# SODCC1 – Superoxide dismutase [Cu-Zn] 1 in Oryza sativa

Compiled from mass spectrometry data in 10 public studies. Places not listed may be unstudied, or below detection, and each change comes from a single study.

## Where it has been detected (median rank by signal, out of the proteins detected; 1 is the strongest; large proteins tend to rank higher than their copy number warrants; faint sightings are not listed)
seedling	rank 57 of 4200 (1 study)
shoot	rank 110 of 4300 (1 study)
shoot (Oryza sativa with Rhizoctonia solani)	rank 120 of 4300 (1 study)
leaf	rank 200 of 6200 (7 studies, 110 to 3400)
leaf (Oryza sativa with Magnaporthe oryzae)	rank 180 of 2300 (1 study)
seed	rank 300 of 6000 (1 study)
leaf (Oryza sativa with Schizotetranychus oryzae)	rank 120 of 510 (1 study)
anther	rank 610 of 1700 (1 study)

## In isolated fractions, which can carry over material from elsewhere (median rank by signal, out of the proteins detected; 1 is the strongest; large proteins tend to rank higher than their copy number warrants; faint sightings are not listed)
shoot, extracellular vesicles (Oryza sativa with Rhizoctonia solani)	rank 500 of 3300 (1 study)
shoot, extracellular vesicles	rank 620 of 3900 (1 study)

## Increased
leaves of greenhouse-grown Oryza sativa cv. Nipponbare plants; Schizotetranychus oryzae infestation vs control: 1.8× (n=3)